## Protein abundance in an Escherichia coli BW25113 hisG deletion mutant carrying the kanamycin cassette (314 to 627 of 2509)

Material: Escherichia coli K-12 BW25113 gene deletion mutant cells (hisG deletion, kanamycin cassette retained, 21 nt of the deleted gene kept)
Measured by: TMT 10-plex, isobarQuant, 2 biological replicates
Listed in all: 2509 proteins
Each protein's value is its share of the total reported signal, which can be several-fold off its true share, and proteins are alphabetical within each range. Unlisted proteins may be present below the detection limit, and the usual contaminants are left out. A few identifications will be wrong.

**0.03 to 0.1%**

| symbol | accession | name |
| --- | --- | --- |
| aas | P31119 | Bifunctional protein Aas |
| accB | P0ABD8 | Biotin carboxyl carrier protein of acetyl-CoA carboxylase |
| aceB | P08997 | Malate synthase A |
| acnA | P25516 | Aconitate hydratase A |
| acpP | P0A6A8 | Acyl carrier protein |
| acrA | P0AE06 | Multidrug efflux pump subunit AcrA |
| acs | P27550 | Acetyl-coenzyme A synthetase |
| acuI | P26646 | Probable acrylyl-CoA reductase AcuI |
| add | P22333 | Adenosine deaminase |
| agp | P19926 | Glucose-1-phosphatase |
| aphA | P0AE22 | Class B acid phosphatase |
| apt | P69503 | Adenine phosphoribosyltransferase |
| aroG | P0AB91 | Phospho-2-dehydro-3-deoxyheptonate aldolase, Phe-sensitive |
| aroK | P0A6D7 | Shikimate kinase 1 |
| artI | P30859 | Putative ABC transporter arginine-binding protein 2 |
| asd | P0A9Q9 | Aspartate-semialdehyde dehydrogenase |
| asnA | P00963 | Aspartate--ammonia ligase |
| asnB | P22106 | Asparagine synthetase B [glutamine-hydrolyzing] |
| atpH | P0ABA4 | ATP synthase subunit delta |
| bamB | P77774 | Outer membrane protein assembly factor BamB |
| bamC | P0A903 | Outer membrane protein assembly factor BamC |
| bamD | P0AC02 | Outer membrane protein assembly factor BamD |
| bcp | P0AE52 | Peroxiredoxin Bcp |
| bglA | Q46829 | 6-phospho-beta-glucosidase BglA |
| btuB | P06129 | Vitamin B12 transporter BtuB |
| can | P61517 | Carbonic anhydrase 2 |
| cdd | P0ABF6 | Cytidine deaminase |
| clpA | P0ABH9 | ATP-dependent Clp protease ATP-binding subunit ClpA |
| cmoA | P76290 | Carboxy-S-adenosyl-L-methionine synthase |
| cpxR | P0AE88 | Transcriptional regulatory protein CpxR |
| cra | P0ACP1 | Catabolite repressor/activator |
| cyoA | P0ABJ1 | Cytochrome bo(3) ubiquinol oxidase subunit 2 |
| cyoB | P0ABI8 | Cytochrome bo(3) ubiquinol oxidase subunit 1 |
| cysK | P0ABK5 | Cysteine synthase A |
| cysS | P21888 | Cysteine--tRNA ligase |
| dacC | P08506 | D-alanyl-D-alanine carboxypeptidase DacC |
| damX | P11557 | Cell division protein DamX |
| dapA | P0A6L2 | 4-hydroxy-tetrahydrodipicolinate synthase |
| dapB | P04036 | 4-hydroxy-tetrahydrodipicolinate reductase |
| dapD | P0A9D8 | 2,3,4,5-tetrahydropyridine-2,6-dicarboxylate N-succinyltransferase |
| darP | P0A8X0 | Dual-action ribosomal maturation protein DarP |
| dcrB | P0AEE1 | Inner membrane lipoprotein DcrB |
| ddlA | P0A6J8 | D-alanine--D-alanine ligase A |
| ddlB | P07862 | D-alanine--D-alanine ligase B |
| degP | P0C0V0 | Periplasmic serine endoprotease DegP |
| der | P0A6P5 | GTPase Der |
| dld | P06149 | Quinone-dependent D-lactate dehydrogenase |
| dmsA | P18775 | Dimethyl sulfoxide reductase DmsA |
| dnaA | P03004 | Chromosomal replication initiator protein DnaA |
| dnaB | P0ACB0 | Replicative DNA helicase DnaB |
| dnaE | P10443 | DNA polymerase III subunit alpha |
| dnaJ | P08622 | Chaperone protein DnaJ |
| dppA | P23847 | Dipeptide-binding protein |
| dps | P0ABT2 | DNA protection during starvation protein |
| dsbA | P0AEG4 | Thiol:disulfide interchange protein DsbA |
| dusA | P32695 | tRNA-dihydrouridine(20/20a) synthase |
| dxs | P77488 | 1-deoxy-D-xylulose-5-phosphate synthase |
| eco | P23827 | Ecotin |
| eda | P0A955 | KHG/KDPG aldolase |
| efeO | P0AB24 | Iron uptake system component EfeO |
| emrA | P27303 | Multidrug export protein EmrA |
| fabD | P0AAI9 | Malonyl CoA-acyl carrier protein transacylase |
| fabH | P0A6R0 | Beta-ketoacyl-[acyl-carrier-protein] synthase III |
| fabI | P0AEK4 | Enoyl-[acyl-carrier-protein] reductase [NADH] FabI |
| fabZ | P0A6Q6 | 3-hydroxyacyl-[acyl-carrier-protein] dehydratase FabZ |
| fbaB | P0A991 | Fructose-bisphosphate aldolase class 1 |
| fbp | P0A993 | Fructose-1,6-bisphosphatase class 1 |
| fdhE | P13024 | Protein FdhE |
| fklB | P0A9L3 | FKBP-type 22 kDa peptidyl-prolyl cis-trans isomerase |
| fnr | P0A9E5 | Fumarate and nitrate reduction regulatory protein |
| folA | P0ABQ4 | Dihydrofolate reductase |
| frdB | P0AC47 | Fumarate reductase iron-sulfur subunit |
| frmA | P25437 | S-(hydroxymethyl)glutathione dehydrogenase |
| frsA | P04335 | Esterase FrsA |
| fruA | P20966 | PTS system fructose-specific EIIB'BC component |
| fruK | P0AEW9 | 1-phosphofructokinase |
| ftsI | P0AD68 | Peptidoglycan D,D-transpeptidase FtsI |
| fucI | P69922 | L-fucose isomerase |
| fumB | P14407 | Fumarate hydratase class I, anaerobic |
| fur | P0A9A9 | Ferric uptake regulation protein |
| galE | P09147 | UDP-glucose 4-epimerase |
| galF | P0AAB6 | UTP--glucose-1-phosphate uridylyltransferase |
| galK | P0A6T3 | Galactokinase |
| galM | P0A9C3 | Aldose 1-epimerase |
| gatA | P69828 | PTS system galactitol-specific EIIA component |
| gatB | P37188 | PTS system galactitol-specific EIIB component |
| gcvT | P27248 | Aminomethyltransferase |
| glcB | P37330 | Malate synthase G |
| glmU | P0ACC7 | Bifunctional protein GlmU |
| glpB | P13033 | Anaerobic glycerol-3-phosphate dehydrogenase subunit B |
| glpX | P0A9C9 | Fructose-1,6-bisphosphatase 1 class 2 |
| gltB | P09831 | Glutamate synthase [NADPH] large chain |
| gltI | P37902 | Glutamate/aspartate import solute-binding protein |
| glyQ | P00960 | Glycine--tRNA ligase alpha subunit |
| gmhA | P63224 | Phosphoheptose isomerase |
| gnsB | P77695 | Protein GnsB |
| gor | P06715 | Glutathione reductase |
| gshA | P0A6W9 | Glutamate--cysteine ligase |
| gshB | P04425 | Glutathione synthetase |
| guaC | P60560 | GMP reductase |
| hdhA | P0AET8 | 7alpha-hydroxysteroid dehydrogenase |
| hemB | P0ACB2 | Delta-aminolevulinic acid dehydratase |
| hemE | P29680 | Uroporphyrinogen decarboxylase |
| hemL | P23893 | Glutamate-1-semialdehyde 2,1-aminomutase |
| hemX | P09127 | Protein HemX |
| hflC | P0ABC3 | Modulator of FtsH protease HflC |
| hisB | P06987 | Histidine biosynthesis bifunctional protein HisB |
| hisF | P60664 | Imidazole glycerol phosphate synthase subunit HisF |
| hisJ | P0AEU0 | Histidine-binding periplasmic protein |
| hpt | P0A9M2 | Hypoxanthine phosphoribosyltransferase |
| hrpA | P43329 | ATP-dependent RNA helicase HrpA |
| hsdR | P08956 | Type I restriction enzyme EcoKI endonuclease subunit |
| hsdS | P05719 | Type I restriction enzyme EcoKI specificity subunit |
| hslO | P0A6Y5 | 33 kDa chaperonin |
| hupA | P0ACF0 | DNA-binding protein HU-alpha |
| hybC | P0ACE0 | Hydrogenase-2 large chain |
| ihfA | P0A6X7 | Integration host factor subunit alpha |
| ilvD | P05791 | Dihydroxy-acid dehydratase |
| infA | P69222 | Translation initiation factor IF-1 |
| iscU | P0ACD4 | Iron-sulfur cluster assembly scaffold protein IscU |
| ispH | P62623 | 4-hydroxy-3-methylbut-2-enyl diphosphate reductase |
| kdgK | P37647 | 2-dehydro-3-deoxygluconokinase |
| kdgR | P76268 | HTH-type transcriptional regulator KdgR |
| kdsB | P04951 | 3-deoxy-manno-octulosonate cytidylyltransferase |
| ldhA | P52643 | D-lactate dehydrogenase |
| lexA | P0A7C2 | LexA repressor |
| ligA | P15042 | DNA ligase |
| lipA | P60716 | Lipoyl synthase |
| lplA | P32099 | Lipoate-protein ligase A |
| lpoA | P45464 | Penicillin-binding protein activator LpoA |
| lptA | P0ADV1 | Lipopolysaccharide export system protein LptA |
| lrp | P0ACJ0 | Leucine-responsive regulatory protein |
| maeA | P26616 | NAD-dependent malic enzyme |
| malK | P68187 | Maltose/maltodextrin import ATP-binding protein MalK |
| malQ | P15977 | 4-alpha-glucanotransferase |
| manZ | P69805 | PTS system mannose-specific EIID component |
| map | P0AE18 | Methionine aminopeptidase |
| mdoB | P39401 | Phosphoglycerol transferase I |
| mdoH | P62517 | Glucans biosynthesis glucosyltransferase H |
| metH | P13009 | Methionine synthase |
| metQ | P28635 | D-methionine-binding lipoprotein MetQ |
| mfd | P30958 | Transcription-repair-coupling factor |
| mgtA | P0ABB8 | Magnesium-transporting ATPase, P-type 1 |
| minD | P0AEZ3 | Septum site-determining protein MinD |
| minE | P0A734 | Cell division topological specificity factor |
| mipA | P0A908 | MltA-interacting protein |
| mlaC | P0ADV7 | Intermembrane phospholipid transport system binding protein MlaC |
| mnmA | P25745 | tRNA-specific 2-thiouridylase MnmA |
| mnmG | P0A6U3 | tRNA uridine 5-carboxymethylaminomethyl modification enzyme MnmG |
| mpl | P37773 | UDP-N-acetylmuramate--L-alanyl-gamma-D-glutamyl-meso-2,6-diaminoheptandioate ligase |
| mppA | P77348 | Periplasmic murein peptide-binding protein MppA |
| mprA | P0ACR9 | Transcriptional repressor MprA |
| mrcA | P02918 | Penicillin-binding protein 1A |
| mrcB | P02919 | Penicillin-binding protein 1B |
| mrp | P0AF08 | Iron-sulfur cluster carrier protein |
| msbA | P60752 | ATP-dependent lipid A-core flippase |
| mscK | P77338 | Mechanosensitive channel MscK |
| mtlD | P09424 | Mannitol-1-phosphate 5-dehydrogenase |
| murC | P17952 | UDP-N-acetylmuramate--L-alanine ligase |
| mutS | P23909 | DNA mismatch repair protein MutS |
| nadE | P18843 | NH(3)-dependent NAD(+) synthetase |
| nagB | P0A759 | Glucosamine-6-phosphate deaminase |
| nanC | P69856 | N-acetylneuraminic acid outer membrane channel protein NanC |
| narL | P0AF28 | Nitrate/nitrite response regulator protein NarL |
| ndk | P0A763 | Nucleoside diphosphate kinase |
| nfsB | P38489 | Oxygen-insensitive NAD(P)H nitroreductase |
| nrdB | P69924 | Ribonucleoside-diphosphate reductase 1 subunit beta |
| nrfA | P0ABK9 | Cytochrome c-552 |
| nuoB | P0AFC7 | NADH-quinone oxidoreductase subunit B |
| nuoI | P0AFD6 | NADH-quinone oxidoreductase subunit I |
| nusB | P0A780 | Transcription antitermination protein NusB |
| obgE | P42641 | GTPase ObgE/CgtA |
| ompR | P0AA16 | DNA-binding dual transcriptional regulator OmpR |
| oppF | P77737 | Oligopeptide transport ATP-binding protein OppF |
| osmY | P0AFH8 | Osmotically-inducible protein Y |
| panC | P31663 | Pantothenate synthetase |
| parC | P0AFI2 | DNA topoisomerase 4 subunit A |
| parE | P20083 | DNA topoisomerase 4 subunit B |
| pdxB | P05459 | Erythronate-4-phosphate dehydrogenase |
| pdxH | P0AFI7 | Pyridoxine/pyridoxamine 5'-phosphate oxidase |
| pepP | P15034 | Xaa-Pro aminopeptidase |
| pepQ | P21165 | Xaa-Pro dipeptidase |
| pepT | P29745 | Peptidase T |
| pncB | P18133 | Nicotinate phosphoribosyltransferase |
| ppiB | P23869 | Peptidyl-prolyl cis-trans isomerase B |
| ppk | P0A7B1 | Polyphosphate kinase |
| ppnN | P0ADR8 | Pyrimidine/purine nucleotide 5'-monophosphate nucleosidase |
| pqiB | P43671 | Intermembrane transport protein PqiB |
| proA | P07004 | Gamma-glutamyl phosphate reductase |
| proB | P0A7B5 | Glutamate 5-kinase |
| proQ | P45577 | RNA chaperone ProQ |
| pspA | P0AFM6 | Phage shock protein A |
| pssA | P23830 | CDP-diacylglycerol--serine O-phosphatidyltransferase PssA |
| pstS | P0AG82 | Phosphate-binding protein PstS |
| ptrA | P05458 | Protease 3 |
| ptsG | P69786 | PTS system glucose-specific EIICB component |
| ptsH | P0AA04 | Phosphocarrier protein HPr |
| ptsP | P37177 | Phosphoenolpyruvate-dependent phosphotransferase system |
| purC | P0A7D7 | Phosphoribosylaminoimidazole-succinocarboxamide synthase |
| purD | P15640 | Phosphoribosylamine--glycine ligase |
| purH | P15639 | Bifunctional purine biosynthesis protein PurH |
| pyrC | P05020 | Dihydroorotase |
| pyrD | P0A7E1 | Dihydroorotate dehydrogenase (quinone) |
| pyrF | P08244 | Orotidine 5'-phosphate decarboxylase |
| pyrH | P0A7E9 | Uridylate kinase |
| raiA | P0AD49 | Ribosome-associated inhibitor A |
| rbfA | P0A7G2 | 30S ribosome-binding factor |
| rbsA | P04983 | Ribose import ATP-binding protein RbsA |
| rcsB | P0DMC7 | Transcriptional regulatory protein RcsB |
| recA | P0A7G6 | Protein RecA |
| rep | P09980 | ATP-dependent DNA helicase Rep |
| ribA | P0A7I7 | GTP cyclohydrolase-2 |
| ribC | P0AFU8 | Riboflavin synthase |
| rimM | P0A7X6 | Ribosome maturation factor RimM |
| rimO | P0AEI4 | Ribosomal protein uS12 methylthiotransferase RimO |
| rimP | P0A8A8 | Ribosome maturation factor RimP |
| rlhA | P76104 | 23S rRNA 5-hydroxycytidine C2501 synthase |
| rlmI | P75876 | Ribosomal RNA large subunit methyltransferase I |
| rlmL | P75864 | Ribosomal RNA large subunit methyltransferase K/L |
| rlmN | P36979 | Dual-specificity RNA methyltransferase RlmN |
| rluB | P37765 | Ribosomal large subunit pseudouridine synthase B |
| rnc | P0A7Y0 | Ribonuclease 3 |
| rng | P0A9J0 | Ribonuclease G |
| rob | P0ACI0 | Right origin-binding protein |
| rpmF | P0A7N4 | Large ribosomal subunit protein bL32 |
| rpmH | P0A7P5 | Large ribosomal subunit protein bL34 |
| rpsO | P0ADZ4 | Small ribosomal subunit protein uS15 |
| rpsQ | P0AG63 | Small ribosomal subunit protein uS17 |
| rsfS | P0AAT6 | Ribosomal silencing factor RsfS |
| rsmC | P39406 | Ribosomal RNA small subunit methyltransferase C |
| rsmH | P60390 | Ribosomal RNA small subunit methyltransferase H |
| rsxC | P77611 | Ion-translocating oxidoreductase complex subunit C |
| sdaB | P30744 | L-serine dehydratase 2 |
| sdaC | P0AAD6 | Serine transporter SdaC |
| sdhB | P07014 | Succinate dehydrogenase iron-sulfur subunit |
| secB | P0AG86 | Protein-export protein SecB |
| secY | P0AGA2 | Protein translocase subunit SecY |
| selB | P14081 | Selenocysteine-specific elongation factor |
| selD | P16456 | Selenide, water dikinase |
| seqA | P0AFY8 | Negative modulator of initiation of replication |
| serC | P23721 | Phosphoserine aminotransferase |
| slt | P0AGC3 | Soluble lytic murein transglycosylase |
| slyB | P0A905 | Outer membrane lipoprotein SlyB |
| slyD | P0A9K9 | FKBP-type peptidyl-prolyl cis-trans isomerase SlyD |
| sohB | P0AG14 | Probable protease SohB |
| sppA | P08395 | Protease 4 |
| srlE | P56580 | PTS system glucitol/sorbitol-specific EIIB component |
| srmB | P21507 | ATP-dependent RNA helicase SrmB |
| ssb | P0AGE0 | Single-stranded DNA-binding protein |
| sspA | P0ACA3 | Stringent starvation protein A |
| sthA | P27306 | Soluble pyridine nucleotide transhydrogenase |
| stpA | P0ACG1 | DNA-binding protein StpA |
| tamB | P39321 | Translocation and assembly module subunit TamB |
| tcyJ | P0AEM9 | L-cystine-binding protein TcyJ |
| tdcB | P0AGF6 | L-threonine dehydratase catabolic TdcB |
| tdh | P07913 | L-threonine 3-dehydrogenase |
| tgt | P0A847 | Queuine tRNA-ribosyltransferase |
| thrA | P00561 | Bifunctional aspartokinase/homoserine dehydrogenase 1 |
| thrC | P00934 | Threonine synthase |
| tolB | P0A855 | Tol-Pal system protein TolB |
| treB | P36672 | PTS system trehalose-specific EIIBC component |
| trhP | P76403 | tRNA hydroxylation protein P |
| trpS | P00954 | Tryptophan--tRNA ligase |
| truB | P60340 | tRNA pseudouridine synthase B |
| trxB | P0A9P4 | Thioredoxin reductase |
| tsaD | P05852 | tRNA N6-adenosine threonylcarbamoyltransferase |
| tsx | P0A927 | Nucleoside-specific channel-forming protein Tsx |
| ttcA | P76055 | tRNA-cytidine(32) 2-sulfurtransferase |
| tyrB | P04693 | Aromatic-amino-acid aminotransferase |
| tyrS | P0AGJ9 | Tyrosine--tRNA ligase |
| ubiD | P0AAB4 | 3-octaprenyl-4-hydroxybenzoate carboxy-lyase |
| ubiE | P0A887 | Ubiquinone/menaquinone biosynthesis C-methyltransferase UbiE |
| ucpA | P37440 | Oxidoreductase UcpA |
| udp | P12758 | Uridine phosphorylase |
| uvrA | P0A698 | UvrABC system protein A |
| uvrD | P03018 | DNA helicase II |
| uxaC | P0A8G3 | Uronate isomerase |
| uxuA | P24215 | Mannonate dehydratase |
| wbbK | P37751 | Putative glycosyltransferase WbbK |
| wrbA | P0A8G6 | NAD(P)H dehydrogenase (quinone) |
| wzzB | P76372 | Chain length determinant protein |
| yadG | P36879 | Uncharacterized ABC transporter ATP-binding protein YadG |
| yajC | P0ADZ7 | Sec translocon accessory complex subunit YajC |
| yajQ | P0A8E7 | Nucleotide-binding protein YajQ |
| ybeZ | P0A9K3 | PhoH-like protein |
| ycaO | P75838 | Ribosomal protein S12 methylthiotransferase accessory factor YcaO |
| ydbK | P52647 | Probable pyruvate-flavodoxin oxidoreductase |
| ydeN | P77318 | Uncharacterized sulfatase YdeN |
| ydfG | P39831 | NADP-dependent 3-hydroxy acid dehydrogenase YdfG |
| yeeN | P0A8A2 | Probable transcriptional regulatory protein YeeN |
| yeiP | P0A6N8 | Elongation factor P-like protein |
| yfbU | P0A8W8 | UPF0304 protein YfbU |
| yfeX | P76536 | Dye-decolorizing peroxidase YfeX |
| yffS | P76550 | Uncharacterized protein YffS |
| yfgM | P76576 | Ancillary SecYEG translocon subunit |
| yfhM | P76578 | Alpha-2-macroglobulin |
| yfiF | P0AGJ5 | Uncharacterized tRNA/rRNA methyltransferase YfiF |
| yghJ | P0CK95 | Putative lipoprotein AcfD homolog |
| ygiC | P0ADT5 | Putative acid--amine ligase YgiC |
| ygiF | P30871 | Inorganic triphosphatase |
| yhiI | P37626 | Uncharacterized protein YhiI |
| yicC | P23839 | Endoribonuclease YicC |
| yidC | P25714 | Membrane protein insertase YidC |
| yihI | P0A8H6 | Der GTPase-activating protein YihI |
| yjdM | P0AFJ1 | Protein YjdM |
| yjiA | P24203 | Zinc chaperone YjiA |
| ykgF | P77536 | Uncharacterized electron transport protein YkgF |
| ykgG | P77433 | Uncharacterized protein YkgG |
| yncE | P76116 | Uncharacterized protein YncE |
| ynjE | P78067 | Thiosulfate sulfurtransferase YnjE |
| yqjC | P42616 | Protein YqjC |
| yqjD | P64581 | Uncharacterized protein YqjD |
| ytfJ | P39187 | Uncharacterized protein YtfJ |
| zntA | P37617 | Zinc/cadmium/lead-transporting P-type ATPase |